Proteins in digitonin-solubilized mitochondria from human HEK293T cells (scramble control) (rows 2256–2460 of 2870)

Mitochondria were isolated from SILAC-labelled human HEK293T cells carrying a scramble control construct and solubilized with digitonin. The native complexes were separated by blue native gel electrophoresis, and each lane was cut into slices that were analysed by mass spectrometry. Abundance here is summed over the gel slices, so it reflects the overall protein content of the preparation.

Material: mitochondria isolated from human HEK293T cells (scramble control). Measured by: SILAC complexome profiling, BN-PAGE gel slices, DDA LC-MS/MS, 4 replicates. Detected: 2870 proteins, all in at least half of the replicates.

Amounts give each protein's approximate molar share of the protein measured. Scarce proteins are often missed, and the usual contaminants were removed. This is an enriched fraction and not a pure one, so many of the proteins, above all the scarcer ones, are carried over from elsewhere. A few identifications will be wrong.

rank	symbol	description	share (ppm)	seen in
2256	PSMD1	26S proteasome non-ATPase regulatory subunit 1	5.1	4/4
2257	EEF1D	Elongation factor 1-delta	5.1	4/4
2258	LIAS	Lipoyl synthase, mitochondrial	5.1	4/4
2259	TIGAR	Fructose-2,6-bisphosphatase TIGAR	5.1	4/4
2260	APEH	Acylamino-acid-releasing enzyme	5	4/4
2261	MYG1	MYG1 exonuclease	5	4/4
2262	CAB39	Calcium-binding protein 39	5	4/4
2263	KIAA1191	Putative monooxygenase p33MONOX	5	4/4
2264	SERPINB6	Serpin family B member 6	5	4/4
2265	RAB33B	RAB33B, member RAS oncogene family	5	4/4
2266	SRXN1	Sulfiredoxin-1	4.9	4/4
2267	SF3A1	Splicing factor 3A subunit 1	4.9	4/4
2268	DDX39A	DExD-box helicase 39A	4.9	4/4
2269	MATR3	Matrin-3	4.9	4/4
2270	ARL3	ADP-ribosylation factor-like protein 3	4.9	4/4
2271	NUP62	Nucleoporin 62	4.9	4/4
2272	PSMD12	26S proteasome non-ATPase regulatory subunit 12	4.9	4/4
2273	PLXNA1	Plexin-A1	4.8	4/4
2274	RAE1	Ribonucleic acid export 1	4.8	3/4
2275	EIF4G2	Eukaryotic translation initiation factor 4 gamma 2	4.8	4/4
2276	CROT	Carnitine O-octanoyltransferase	4.7	4/4
2277	EPHB4	receptor protein-tyrosine kinase	4.7	4/4
2278	CROCC	Ciliary rootlet coiled-coil, rootletin	4.7	4/4
2279	FAM98B	Protein FAM98B	4.7	4/4
2280	RO60	RNA-binding protein RO60	4.7	4/4
2281	RBM39	RNA binding motif protein 39	4.7	4/4
2282	SLC35F6	Solute carrier family 35 member F6	4.7	4/4
2283	MPZL1	Myelin protein zero-like protein 1	4.7	4/4
2284	MTERF1	Mitochondrial transcription termination factor 1	4.7	4/4
2285	SHOC2	SHOC2 leucine rich repeat scaffold protein	4.7	4/4
2286	SUGT1	Protein SGT1 homolog	4.7	4/4
2287	KCTD5	BTB/POZ domain-containing protein KCTD5	4.7	4/4
2288	RHOC	Ras homolog family member C	4.7	4/4
2289	TAPBP	Tapasin	4.7	4/4
2290	PRCP	Prolylcarboxypeptidase	4.7	4/4
2291	GNAO1	Guanine nucleotide-binding protein G(o) subunit alpha	4.7	4/4
2292	PREP	Prolyl endopeptidase	4.7	4/4
2293	SASS6	Spindle assembly abnormal protein 6 homolog	4.6	4/4
2294	APOL2	Apolipoprotein L2	4.6	4/4
2295	PXDN	Peroxidasin homolog	4.6	4/4
2296	EOGT	EGF domain-specific O-linked N-acetylglucosamine transferase	4.6	4/4
2297	NAA25	N-alpha-acetyltransferase 25, NatB auxiliary subunit	4.6	4/4
2298	PARL	Presenilin associated rhomboid like	4.6	4/4
2299	DTNB	Dystrobrevin	4.5	4/4
2300	PPAT	Amidophosphoribosyltransferase	4.5	4/4
2301	CMC4	Cx9C motif-containing protein 4	4.5	4/4
2302	NPC1L1	NPC1 like intracellular cholesterol transporter 1	4.5	4/4
2303	RETREG2	Reticulophagy regulator 2	4.4	4/4
2304	MTIF3	Translation initiation factor IF-3, mitochondrial	4.4	4/4
2305	ARFGAP1	ADP-ribosylation factor GTPase-activating protein 1	4.4	4/4
2306	AMOT	Angiomotin	4.3	4/4
2307	BOLA3	BolA-like protein 3	4.3	3/4
2308	SCD5	Stearoyl-CoA desaturase 5	4.3	4/4
2309	PMVK	Phosphomevalonate kinase	4.3	4/4
2310	COPB2	Coatomer subunit beta'	4.3	4/4
2311	PODXL	Podocalyxin	4.3	4/4
2312	USP30	Ubiquitin carboxyl-terminal hydrolase	4.3	4/4
2313	CDK4	Cyclin dependent kinase 4	4.2	4/4
2314	PLPP1	Phospholipid phosphatase 1	4.2	3/4
2315	RNF40	E3 ubiquitin protein ligase	4.2	4/4
2316	AASDHPPT	L-aminoadipate-semialdehyde dehydrogenase-phosphopantetheinyl transferase	4.2	4/4
2317	ZC3HAV1	Zinc finger CCCH-type antiviral protein 1	4.1	4/4
2318	VANGL2	Vang-like protein	4.1	4/4
2319	RNASEH1	Ribonuclease H1	4.1	4/4
2320	P2RX4	P2X purinoceptor 4	4.1	3/4
2321	AP1S2	AP-1 complex subunit sigma-2	4.1	4/4
2322	RANBP6	Ran-binding protein 6	4.1	4/4
2323	TXNRD1	thioredoxin-disulfide reductase	4.1	4/4
2324	GHDC	GH3 domain containing	4.1	4/4
2325	SMC4	Structural maintenance of chromosomes protein	4	4/4
2326	TMEM50A	Transmembrane protein 50A	4	3/4
2327	RBP1	Retinol binding protein 1	4	4/4
2328	NHERF2	Na(+)/H(+) exchange regulatory cofactor NHE-RF2	4	4/4
2329	TXNDC15	Thioredoxin domain containing 15	4	4/4
2330	CBS	Cystathionine beta-synthase	3.9	4/4
2331	TIA1	TIA1 cytotoxic granule associated RNA binding protein	3.9	4/4
2332	PTCD2	Pentatricopeptide repeat-containing protein 2, mitochondrial	3.9	4/4
2333	LYN	Tyrosine-protein kinase Lyn	3.9	4/4
2334	EDEM3	alpha-1,2-Mannosidase	3.9	4/4
2335	BAG2	BAG family molecular chaperone regulator 2	3.8	4/4
2336	TBCB	Tubulin folding cofactor B	3.8	4/4
2337	GOLM1	Golgi membrane protein 1	3.8	4/4
2338	NAT14	N-acetyltransferase 14 (putative)	3.8	3/4
2339	MSI1	RNA-binding protein Musashi homolog 1	3.8	4/4
2340	NAA15	N-alpha-acetyltransferase 15, NatA auxiliary subunit	3.8	4/4
2341	AHCYL1	S-adenosylhomocysteine hydrolase-like protein 1	3.8	4/4
2342	DYNC1I1	Cytoplasmic dynein 1 intermediate chain 1	3.8	4/4
2343	SNAPIN	SNARE-associated protein Snapin	3.8	4/4
2344	ROCK1	Rho-associated protein kinase 1	3.8	4/4
2345	ANXA7	Annexin A7	3.8	4/4
2346	NOP2	28S rRNA (cytosine(4447)-C(5))-methyltransferase	3.8	4/4
2347	ALG10B	Dol-P-Glc:Glc(2)Man(9)GlcNAc(2)-PP-Dol alpha-1,2-glucosyltransferase	3.7	3/4
2348	GPD1L	Glycerol-3-phosphate dehydrogenase 1-like protein	3.7	4/4
2349	BUB3	BUB3 mitotic checkpoint protein	3.7	4/4
2350	CA8	Carbonic anhydrase-related protein	3.7	4/4
2351	AARS1	Alanine--tRNA ligase, cytoplasmic	3.7	4/4
2352	LRRC47	Leucine-rich repeat-containing protein 47	3.7	4/4
2353	ATP5IF1	ATPase inhibitor, mitochondrial	3.7	4/4
2354	MFSD12	Major facilitator superfamily domain-containing protein 12	3.7	4/4
2355	LARP4	La-related protein 4	3.7	4/4
2356	PNPLA6	Patatin like phospholipase domain containing 6	3.7	4/4
2357	CCAR2	Cell cycle and apoptosis regulator 2	3.7	3/4
2358	RFK	Riboflavin kinase	3.6	4/4
2359	FASTKD1	FAST kinase domain-containing protein 1, mitochondrial	3.6	4/4
2360	NOCT	Nocturnin	3.6	4/4
2361	PHF6	PHD finger protein 6	3.6	4/4
2362	MEAK7	MTOR-associated protein MEAK7	3.6	4/4
2363	SLC37A4	Solute carrier family 37 member 4	3.5	3/4
2364	DNM2	Dynamin-2	3.5	4/4
2365	CYBRD1	Plasma membrane ascorbate-dependent reductase CYBRD1	3.5	4/4
2366	COQ4	Ubiquinone biosynthesis protein COQ4 homolog, mitochondrial	3.5	4/4
2367	DPYSL5	Dihydropyrimidinase-related protein 5	3.5	4/4
2368	ACAD10	Acyl-CoA dehydrogenase family member 10	3.5	4/4
2369	CSNK2A1	Casein kinase 2 alpha 1	3.5	4/4
2370	PSPC1	Paraspeckle component 1	3.5	4/4
2371	POTEE	POTE ankyrin domain family member E	3.5	4/4
2372	DCAF7	DDB1 and CUL4 associated factor 7	3.5	2/4
2373	AUH	Methylglutaconyl-CoA hydratase, mitochondrial	3.5	4/4
2374	MTERF4	Transcription termination factor 4, mitochondrial	3.5	4/4
2375	ESD	S-formylglutathione hydrolase	3.4	4/4
2376	RNH1	Ribonuclease inhibitor	3.4	4/4
2377	ITGA4	Integrin alpha-4	3.4	4/4
2378	NUMA1	Nuclear mitotic apparatus protein 1	3.4	4/4
2379	TAP2	ABC-type antigen peptide transporter	3.4	4/4
2380	PFAS	Phosphoribosylformylglycinamidine synthase	3.4	4/4
2381	PBDC1	Protein PBDC1	3.4	4/4
2382	STRN4	Striatin-4	3.3	4/4
2383	GRB2	Growth factor receptor-bound protein 2	3.3	4/4
2384	POLE3	DNA polymerase epsilon subunit 3	3.3	4/4
2385	CCNY	Cyclin-Y	3.3	4/4
2386	EIF2AK2	Eukaryotic translation initiation factor 2 alpha kinase 2	3.3	4/4
2387	ENO2	Gamma-enolase	3.3	4/4
2388	TCEA1	Transcription elongation factor	3.3	4/4
2389	SLC20A2	Sodium-dependent phosphate transporter 2	3.3	4/4
2390	FADS1	Acyl-CoA (8-3)-desaturase	3.3	4/4
2391	LUC7L3	LUC7 like 3 pre-mRNA splicing factor	3.3	4/4
2392	LARS1	leucine--tRNA ligase	3.3	4/4
2393	SNRPA1	Small nuclear ribonucleoprotein polypeptide A'	3.3	3/4
2394	OGDHL	2-oxoglutarate dehydrogenase-like, mitochondrial	3.3	4/4
2395	FTSJ1	FtsJ RNA 2'-O-methyltransferase 1	3.3	4/4
2396	CLYBL	Citramalyl-CoA lyase, mitochondrial	3.2	4/4
2397	GDAP2	Ganglioside-induced differentiation-associated protein 2	3.2	4/4
2398	HPCAL1	Hippocalcin-like protein 1	3.2	4/4
2399	E7EVH7	Kinesin light chain	3.2	4/4
2400	ANXA4	Annexin A4	3.2	4/4
2401	STXBP1	Syntaxin binding protein 1	3.2	4/4
2402	HSPA4L	Heat shock 70 kDa protein 4L	3.2	4/4
2403	SIL1	Nucleotide exchange factor SIL1	3.2	4/4
2404	PLXNB2	Plexin-B2	3.2	4/4
2405	FZD7	Frizzled-7	3.2	4/4
2406	MIEF2	Mitochondrial dynamics protein MID49	3.1	4/4
2407	AP1S1	AP complex subunit sigma	3.1	2/4
2408	DBN1	Drebrin	3.1	4/4
2409	MACF1	Microtubule actin crosslinking factor 1	3.1	4/4
2410	TOP1	DNA topoisomerase I	3.1	4/4
2411	NAP1L4	Nucleosome assembly protein 1-like 4	3.1	3/4
2412	ABCC5	ATP-binding cassette sub-family C member 5	3.1	4/4
2413	PTP4A1	Protein tyrosine phosphatase type IVA 1	3.1	4/4
2414	UGCG	Ceramide glucosyltransferase	3.1	2/4
2415	LIN7A	Protein lin-7 homolog A	3.1	3/4
2416	LYAR	Cell growth-regulating nucleolar protein	3.1	4/4
2417	PYGL	Glycogen phosphorylase, liver form	3	4/4
2418	RSPRY1	RING finger and SPRY domain-containing protein 1	3	4/4
2419	LSM12	LSM12 homolog	3	4/4
2420	SMIM10L1	Small integral membrane protein 10-like protein 1	3	4/4
2421	CLUH	Clustered mitochondria protein homolog	3	4/4
2422	NUDCD2	NudC domain-containing protein 2	3	4/4
2423	GMFB	Glia maturation factor beta	3	3/4
2424	PIEZO1	Piezo-type mechanosensitive ion channel component 1	3	4/4
2425	SRP54	Signal recognition particle 54 kDa protein	3	4/4
2426	TMEM131	Transmembrane protein 131	2.9	4/4
2427	CD320	CD320 antigen	2.9	2/4
2428	RTN2	Reticulon	2.9	4/4
2429	FITM2	Acyl-coenzyme A diphosphatase FITM2	2.9	2/4
2430	PECR	Peroxisomal trans-2-enoyl-CoA reductase	2.9	4/4
2431	CTNNAL1	Alpha-catulin	2.9	4/4
2432	ABCD1	ATP-binding cassette sub-family D member 1	2.9	4/4
2433	MMADHC	Metabolism of cobalamin associated D	2.9	4/4
2434	NUP107	Nuclear pore complex protein Nup107	2.8	4/4
2435	TNFAIP2	Tumor necrosis factor alpha-induced protein 2	2.8	4/4
2436	TPRG1L	Tumor protein p63-regulated gene 1-like protein	2.8	4/4
2437	NOSIP	Nitric oxide synthase-interacting protein	2.8	4/4
2438	MBOAT2	Membrane-bound glycerophospholipid O-acyltransferase 2	2.8	4/4
2439	PURA	Transcriptional activator protein Pur-alpha	2.8	3/4
2440	PEX12	Peroxisome assembly protein 12	2.8	4/4
2441	NASP	Nuclear autoantigenic sperm protein	2.8	4/4
2442	LRRC8E	Volume-regulated anion channel subunit LRRC8E	2.8	4/4
2443	KDELR3	ER lumen protein-retaining receptor 3	2.8	3/4
2444	SF3B3	Splicing factor 3B subunit 3	2.8	4/4
2445	ITPR1	Inositol 1,4,5-trisphosphate-gated calcium channel ITPR1	2.8	4/4
2446	ABI1	Abl interactor 1	2.8	4/4
2447	ITGA1	Integrin alpha-1	2.8	4/4
2448	AIP	peptidylprolyl isomerase	2.7	4/4
2449	YIF1A	Protein YIF1	2.7	4/4
2450	CFAP298	Cilia and flagella associated protein 298	2.7	4/4
2451	ERAP1	Endoplasmic reticulum aminopeptidase 1	2.7	4/4
2452	SUMF1	Formylglycine-generating enzyme	2.7	4/4
2453	PAOX	Peroxisomal N(1)-acetyl-spermine/spermidine oxidase	2.7	4/4
2454	GLUL	Glutamine synthetase	2.6	4/4
2455	PSMC3	Proteasome 26S subunit, ATPase 3	2.6	4/4
2456	TIMM10B	Mitochondrial import inner membrane translocase subunit Tim10 B	2.6	4/4
2457	DPYSL2	Dihydropyrimidinase like 2	2.6	4/4
2458	H6PD	GDH/6PGL endoplasmic bifunctional protein	2.6	4/4
2459	TCERG1	Transcription elongation regulator 1	2.6	4/4
2460	CSK	Tyrosine-protein kinase CSK	2.6	4/4